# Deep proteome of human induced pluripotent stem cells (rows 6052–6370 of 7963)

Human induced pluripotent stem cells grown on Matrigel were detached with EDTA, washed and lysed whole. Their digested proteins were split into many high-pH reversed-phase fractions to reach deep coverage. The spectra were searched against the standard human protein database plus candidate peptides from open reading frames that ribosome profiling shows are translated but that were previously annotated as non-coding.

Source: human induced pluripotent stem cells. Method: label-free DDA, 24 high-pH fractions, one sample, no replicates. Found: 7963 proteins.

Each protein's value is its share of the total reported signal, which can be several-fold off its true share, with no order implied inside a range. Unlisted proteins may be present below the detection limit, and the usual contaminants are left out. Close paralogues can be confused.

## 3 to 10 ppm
- A0A1B0GUL7
- Protein ABHD13 (ABHD13)
- Actin-related protein 6 (ACTR6)
- A disintegrin and metalloproteinase with thrombospondin motifs 19 (ADAMTS19)
- Adenylate cyclase type 6 (ADCY6/ADCY5)
- Adipocyte enhancer-binding protein 1 (AEBP1)
- AF4/FMR2 family member 4 (AFF4)
- Arf-GAP with GTPase, ANK repeat and PH domain-containing protein 1 (AGAP1)
- Angiogenic factor with G patch and FHA domains 1 (AGGF1)
- Akirin-2 (AKIRIN2)
- Dol-P-Man:Man(7)GlcNAc(2)-PP-Dol alpha-1,6-mannosyltransferase (ALG12)
- Alpha-1,2-mannosyltransferase ALG9 (ALG9)
- Anoctamin-6 (ANO6)
- AP-1 complex subunit sigma-1A (AP1S1)
- Amyloid beta precursor protein binding family B member 1 (APBB1)
- Rho GTPase-activating protein 45 (ARHGAP45)
- Rho guanine nucleotide exchange factor 39 (ARHGEF39)
- ADP-ribosylation factor-like protein 5B (ARL5B/ARL5A)
- ADP-ribosylation factor-like protein 6-interacting protein 4 (ARL6IP4)
- Ankyrin repeat and SOCS box protein 1 (ASB1)
- Single-strand DNA endonuclease ASTE1 (ASTE1)
- Alpha-tubulin N-acetyltransferase 1 (ATAT1)
- Cysteine protease ATG4B (ATG4B)
- Sarcoplasmic/endoplasmic reticulum calcium ATPase 3 (ATP2A3)
- Copper-transporting ATPase 2 (ATP7B)
- Beta-1,3-galactosyltransferase 1 (B3GALT1)
- Beta-1,4-N-acetylgalactosaminyltransferase 3 (B4GALNT3)
- Beta-1,4-galactosyltransferase 7 (B4GALT7)
- Uncharacterized protein C1orf21 (C1orf21)
- UPF0561 protein C2orf68 (C2orf68)
- Carbonic anhydrase 2 (CA2)
- CDK5 and ABL1 enzyme substrate 1 (CABLES1)
- Calpain-13 (CAPN13)
- Calpain-7 (CAPN7)
- Calpastatin (CAST)
- Coiled-coil domain-containing protein 186 (CCDC186)
- Coiled-coil domain-containing protein 28B (CCDC28B)
- Cyclin-Y (CCNY)
- Cyclin-Y-like protein 1 (CCNYL1)
- CDP-diacylglycerol--inositol 3-phosphatidyltransferase (CDIPT)
- Cerebellar degeneration-related protein 2 (CDR2)
- Centromere protein N (CENPN)
- Centrosomal protein of 164 kDa (CEP164)
- Centrosomal protein of 78 kDa (CEP78)
- Cilia- and flagella-associated protein 36 (CFAP36)
- Coiled-coil-helix-coiled-coil-helix domain-containing protein 5 (CHCHD5)
- Chromogranin-A (CHGA)
- Rab proteins geranylgeranyltransferase component A 1 (CHM)
- Chromatin accessibility complex protein 1 (CHRAC1)
- Carbohydrate sulfotransferase 10 (CHST10)
- Carbohydrate sulfotransferase 7 (CHST7)
- Cytosolic iron-sulfur assembly component 2A (CIAO2A)
- Cip1-interacting zinc finger protein (CIZ1)
- Calmin (CLMN)
- CCR4-NOT transcription complex subunit 6 (CNOT6)
- COMM domain-containing protein 9 (COMMD9)
- Carnitine O-acetyltransferase (CRAT)
- Protein CREG1 (CREG1)
- Cysteine-rich protein 2 (CRIP2)
- Gamma-crystallin D (CRYGD)
- CUB and sushi domain-containing protein 2 (CSMD2)
- Chondroitin sulfate proteoglycan 4 (CSPG4)
- Catenin delta-2 (CTNND2)
- Cortactin-binding protein 2 (CTTNBP2)
- Stromal cell-derived factor 1 (CXCL12)
- Cytochrome b5 reductase 4 (CYB5R4)
- Cytochrome P450 27C1 (CYP27C1)
- DDB1- and CUL4-associated factor 4 (DCAF4)
- Discoidin, CUB and LCCL domain-containing protein 1 (DCBLD1)
- Triacylglycerol hydrolase DDHD2 (DDHD2)
- DENN domain-containing protein 4B (DENND4B)
- Putative pre-mRNA-splicing factor ATP-dependent RNA helicase DHX32 (DHX32)
- Disco-interacting protein 2 homolog A (DIP2A)
- Disco-interacting protein 2 homolog C (DIP2C)
- DnaJ homolog subfamily C member 21 (DNAJC21)
- Dynamin-1 (DNM1)
- EH domain-binding protein 1 (EHBP1)
- EH domain-containing protein 3 (EHD3)
- Echinoderm microtubule-associated protein-like 3 (EML3)
- Epsin-2 (EPN2)
- Epidermal growth factor receptor kinase substrate 8 (EPS8)
- Receptor tyrosine-protein kinase erbB-3 (ERBB3)
- Suppressyn (ERVH48-1)
- Exocyst complex component 6 (EXOC6)
- Protein FAM110A (FAM110A)
- Serine protease FAM111A (FAM111A)
- Protein FAM131B (FAM131B)
- Protein FAM135A (FAM135A)
- F-box DNA helicase 1 (FBH1)
- Fibrillin-3 (FBN3)
- Fibrosin-1-like protein (FBRSL1)
- F-box/LRR-repeat protein 5 (FBXL5)
- F-box/WD repeat-containing protein 2 (FBXW2)
- Galactose mutarotase (GALM)
- Growth hormone-inducible transmembrane protein (GHITM)
- Glycerol kinase (GK/GK3)
- Guanine nucleotide-binding protein G(i) subunit alpha-3 (GNAI3)
- Guanine nucleotide-binding protein G(I)/G(S)/G(O) subunit gamma-12 (GNG12)
- N-acetylglucosamine-1-phosphotransferase subunit gamma (GNPTG)
- Glycerol-3-phosphate acyltransferase 4 (GPAT4)
- G patch domain-containing protein 2-like (GPATCH2L)
- Glycerophosphocholine phosphodiesterase GPCPD1 (GPCPD1)
- Glycerol-3-phosphate dehydrogenase 1-like protein (GPD1L)
- Glutamate receptor ionotropic, delta-2 (GRID2)
- Glutathione S-transferase theta-1 (GSTT1)
- Histone deacetylase 5 (HDAC5)
- Heme-binding protein 2 (HEBP2)
- Biotin--protein ligase (HLCS)
- Homeobox-containing protein 1 (HMBOX1)
- Homer protein homolog 3 (HOMER3)
- Heparanase (HPSE)
- Intraflagellar transport protein 57 homolog (IFT57)
- Inhibitor of growth protein 5 (ING5)
- Inositol polyphosphate-5-phosphatase A (INPP5A)
- Inositol polyphosphate multikinase (IPMK)
- Importin-13 (IPO13)
- Interleukin-1 receptor-associated kinase 1 (IRAK1)
- Insulin receptor substrate 2 (IRS2)
- Integrin alpha-3 (ITGA3)
- E3 ubiquitin-protein ligase Jade-2 (JADE2)
- Junctophilin-1 (JPH1)
- Jerky protein homolog (JRK)
- Histone acetyltransferase KAT6B (KAT6B)
- BTB/POZ domain-containing protein KCTD14 (KCTD14)
- ER lumen protein-retaining receptor 2 (KDELR2/KDELR1)
- Uncharacterized protein KIAA0930 (KIAA0930)
- Kinesin-like protein KIF3C (KIF3C)
- Kelch-like protein 4 (KLHL4)
- LIM domain-binding protein 2 (LDB2)
- Lipoyl synthase, mitochondrial (LIAS)
- Endoplasmic reticulum junction formation protein lunapark (LNPK)
- Volume-regulated anion channel subunit LRRC8B (LRRC8B)
- Latexin (LXN)
- Leucine zipper transcription factor-like protein 1 (LZTFL1)
- Leucine-zipper-like transcriptional regulator 1 (LZTR1)
- Leucine zipper putative tumor suppressor 2 (LZTS2)
- Membrane-associated guanylate kinase, WW and PDZ domain-containing protein 2 (MAGI2)
- MAP7 domain-containing protein 3 (MAP7D3)
- E3 ubiquitin-protein ligase MARCHF6 (MARCHF6)
- Megakaryocyte-associated tyrosine-protein kinase (MATK)
- DNA helicase MCM9 (MCM9)
- Mediator of RNA polymerase II transcription subunit 28 (MED28)
- Mediator of RNA polymerase II transcription subunit 31 (MED31)
- Tyrosine-protein kinase Mer (MERTK)
- Methionine aminopeptidase 1D, mitochondrial (METAP1D)
- RNA-binding protein MEX3D (MEX3D)
- Calcium uptake protein 1, mitochondrial (MICU1)
- Probable ubiquitin carboxyl-terminal hydrolase MINDY-4 (MINDY4)
- MAP kinase-interacting serine/threonine-protein kinase 1 (MKNK1)
- Large ribosomal subunit protein bL34m (MRPL34)
- Large ribosomal subunit protein mL41 (MRPL41)
- Methionyl-tRNA formyltransferase, mitochondrial (MTFMT)
- Mitochondrial fission regulator 1-like (MTFR1L)
- Structure-specific endonuclease subunit MUS81 (MUS81)
- Myoneurin (MYNN)
- Nicotinate phosphoribosyltransferase (NAPRT)
- Neutral cholesterol ester hydrolase 1 (NCEH1)
- Nuclear receptor coactivator 1 (NCOA1)
- Nuclear receptor coactivator 3 (NCOA3)
- Adaptin ear-binding coat-associated protein 1 (NECAP1)
- E3 ubiquitin-protein ligase NEDD4 (NEDD4)
- Serine/threonine-protein kinase Nek7 (NEK7)
- NF-kappa-B inhibitor beta (NFKBIB)
- Nuclear transcription factor Y subunit beta (NFYB)
- Nephrocystin-4 (NPHP4)
- Nuclear respiratory factor 1 (NRF1)
- Nik-related protein kinase (NRK)
- Noelin-2 (OLFM2)
- Optineurin (OPTN)
- Origin recognition complex subunit 6 (ORC6)
- Prolyl 3-hydroxylase 3 (P3H3)
- Pantothenate kinase 3 (PANK3)
- Protocadherin-11 X-linked (PCDH11X/PCDH11Y)
- Protocadherin gamma-A10 (PCDHGA10/PCDHGA1/PCDHGA5/…)
- Programmed cell death protein 7 (PDCD7)
- PDZ and LIM domain protein 4 (PDLIM4)
- 6-phosphofructo-2-kinase/fructose-2,6-bisphosphatase 4 (PFKFB4)
- Lysine-specific demethylase PHF2 (PHF2)
- Phytanoyl-CoA dioxygenase domain-containing protein 1 (PHYHD1)
- E3 ubiquitin-protein ligase Praja-1 (PJA1)
- Putative protein PLEKHA9 (PLEKHA8P1/PLEKHA8)
- Pleckstrin homology domain-containing family F member 1 (PLEKHF1)
- Pleckstrin homology domain-containing family O member 2 (PLEKHO2)
- Arginine/serine-rich protein PNISR (PNISR)
- Pogo transposable element with KRAB domain (POGK)
- DNA polymerase epsilon subunit 3 (POLE3)
- DNA polymerase iota (POLI)
- Protection of telomeres protein 1 (POT1)
- Phosphopantothenate--cysteine ligase (PPCS)
- Liprin-beta-2 (PPFIBP2)
- Lysosomal thioesterase PPT2 (PPT2)
- PRA1 family protein 2 (PRAF2)
- Protein kinase C alpha type (PRKCA)
- Homologous-pairing protein 2 homolog (PSMC3IP)
- Proline/serine-rich coiled-coil protein 1 (PSRC1)
- Phosphatidylglycerophosphatase and protein-tyrosine phosphatase 1 (PTPMT1)
- Receptor-type tyrosine-protein phosphatase S (PTPRS)
- Pyridine nucleotide-disulfide oxidoreductase domain-containing protein 1 (PYROXD1)
- Rab11 family-interacting protein 1 (RAB11FIP1)
- Ras-related protein Rab-33B (RAB33B)
- Ras-related protein Rab-38 (RAB38)
- Rab5 GDP/GTP exchange factor (RABGEF1)
- Rab-like protein 3 (RABL3)
- Cell cycle checkpoint protein RAD1 (RAD1)
- Rap guanine nucleotide exchange factor 1 (RAPGEF1)
- Ras association domain-containing protein 8 (RASSF8)
- DNA endonuclease RBBP8 (RBBP8)
- RanBP-type and C3HC4-type zinc finger-containing protein 1 (RBCK1)
- Retinoblastoma-like protein 1 (RBL1)
- Proto-oncogene c-Rel (REL)
- DNA-binding protein RFX7 (RFX7)
- RanBP2-like and GRIP domain-containing protein 3 (RGPD3)
- Rhomboid domain-containing protein 2 (RHBDD2)
- Chaperone Ric-8B (RIC8B)
- Rho family-interacting cell polarization regulator 2 (RIPOR2)
- RNA ligase 1 (RLIG1)
- Regulator of MON1-CCZ1 complex (RMC1)
- E3 ubiquitin-protein ligase RNF149 (RNF149)
- E3 ubiquitin-protein ligase RNF220 (RNF220)
- RNA polymerase I-specific transcription initiation factor RRN3 (RRN3/RRN3P2)
- Protein RUFY3 (RUFY3)
- Sal-like protein 3 (SALL3)
- DNA-binding protein SATB2 (SATB2)
- Serologically defined colon cancer antigen 8 (SDCCAG8)
- Protein adenylyltransferase SelO, mitochondrial (SELENOO)
- N-lysine methyltransferase SETD6 (SETD6)
- Sideroflexin-4 (SFXN4)
- SH2 domain-containing protein 4A (SH2D4A)
- SH2 domain-containing protein 5 (SH2D5)
- SH3 and multiple ankyrin repeat domains protein 2 (SHANK2)
- Shiftless antiviral inhibitor of ribosomal frameshifting protein (SHFL)
- Single Ig IL-1-related receptor (SIGIRR)
- SLAIN motif-containing protein 1 (SLAIN1)
- Sodium-dependent phosphate transporter 1 (SLC20A1)
- Mitochondrial 2-oxodicarboxylate carrier (SLC25A21)
- Cystine/glutamate transporter (SLC7A11)
- snRNA-activating protein complex subunit 3 (SNAPC3)
- snRNA-activating protein complex subunit 4 (SNAPC4)
- Sorting nexin-7 (SNX7)
- Spermatogenesis-associated protein 20 (SPATA20)
- Spermatogenesis-associated serine-rich protein 2 (SPATS2)
- Speckle-type POZ protein (SPOP)
- Protein phosphatase Slingshot homolog 2 (SSH2)
- Microtubule nucleation factor SSNA1 (SSNA1)
- Signal-transducing adaptor protein 2 (STAP2)
- Serine/threonine-protein kinase 32C (STK32C)
- Stonin-1 (STON1)
- Sin3 histone deacetylase corepressor complex component SDS3 (SUDS3)
- SUZ RNA-binding domain-containing (SZRD1)
- KICSTOR complex protein SZT2 (SZT2)
- Transforming acidic coiled-coil-containing protein 1 (TACC1)
- Transcriptional adapter 2-alpha (TADA2A)
- Threonine--tRNA ligase 2, cytoplasmic (TARS3)
- TBC1 domain family member 25 (TBC1D25)
- TBC1 domain family member 2B (TBC1D2B)
- TBC1 domain family member 8 (TBC1D8)
- TBC domain-containing protein kinase-like protein (TBCK)
- Transcobalamin-2 (TCN2)
- Transcription elongation factor, mitochondrial (TEFM)
- Transcription factor Dp-1 (TFDP1)
- Tomoregulin-1 (TMEFF1)
- Transmembrane protein 128 (TMEM128)
- Transmembrane protein 131-like (TMEM131L)
- Transmembrane protein 161B (TMEM161B)
- Transmembrane protein 209 (TMEM209)
- Membralin (TMEM259)
- Mechanosensitive cation channel TMEM63B (TMEM63B)
- DGAT1/2-independent enzyme synthesizing storage lipids (TMEM68)
- Tumor necrosis factor alpha-induced protein 8-like protein 1 (TNFAIP8L1)
- E3 ubiquitin-protein ligase Topors (TOPORS)
- Torsin-2A (TOR2A)
- TOX high mobility group box family member 4 (TOX4/TOX/TOX3)
- Tubulin polyglutamylase complex subunit 1 (TPGS1)
- Translocating chain-associated membrane protein 1 (TRAM1)
- E3 ubiquitin-protein ligase TRIM62 (TRIM62)
- Tetraspanin-33 (TSPAN33)
- 18S rRNA aminocarboxypropyltransferase (TSR3)
- Tetratricopeptide repeat protein 13 (TTC13)
- Tetratricopeptide repeat protein 31 (TTC31)
- Dolichyl-diphosphooligosaccharide--protein glycosyltransferase subunit TUSC3 (TUSC3)
- UBA-like domain-containing protein 1 (UBALD1)
- Ubiquitin-associated protein 1 (UBAP1)
- Ubiquitin-conjugating enzyme E2 G2 (UBE2G2)
- Ubiquitin-conjugating enzyme E2 R2 (UBE2R2)
- Up-regulator of cell proliferation (URGCP)
- Ubiquitin carboxyl-terminal hydrolase 16 (USP16)
- Vacuolar ATPase assembly protein VMA22 (VMA22)
- Integrator complex assembly factor WDR73 (WDR73)
- WAS/WASL-interacting protein family member 2 (WIPF2)
- E3 SUMO-protein ligase ZBED1 (ZBED1)
- Zinc finger and BTB domain-containing protein 14 (ZBTB14)
- Zinc finger and BTB domain-containing protein 3 (ZBTB3)
- Zinc finger and BTB domain-containing protein 45 (ZBTB45)
- Endoribonuclease ZC3H12A (ZC3H12A/ZC3H12C)
- Palmitoyltransferase ZDHHC7 (ZDHHC7)
- Zinc finger protein 90 homolog (ZFP90)
- Abscission/NoCut checkpoint regulator (ZFYVE19)
- Zinc finger protein 148 (ZNF148)
- Zinc finger protein 16 (ZNF16)
- Zinc finger protein 182 (ZNF182)
- Zinc finger protein 189 (ZNF189)
- Zinc finger protein 226 (ZNF226)
- Zinc finger protein 319 (ZNF319)
- Zinc finger protein 35 (ZNF35)
- Zinc finger protein 398 (ZNF398)
- Zinc finger protein 484 (ZNF484)
- Zinc finger protein 544 (ZNF544)
- Zinc finger protein 66 (ZNF66)
- Zinc finger protein 669 (ZNF669)
- Zinc finger protein 69 (ZNF69)
- Zinc finger protein 738 (ZNF738)
- Zinc finger protein 805 (ZNF805)
- Zinc finger protein 808 (ZNF808)
- Zinc finger protein 84 (ZNF84)
- Zinc finger protein 892 (ZNF892)
- E3 ubiquitin-protein ligase ZNRF1 (ZNRF1)
- U2 small nuclear ribonucleoprotein auxiliary factor 35 kDa subunit-related protein 2 (ZRSR2/ZRSR2P1)
- Zinc finger and SCAN domain-containing protein 21 (ZSCAN21)
- Zinc finger-containing ubiquitin peptidase 1 (ZUP1)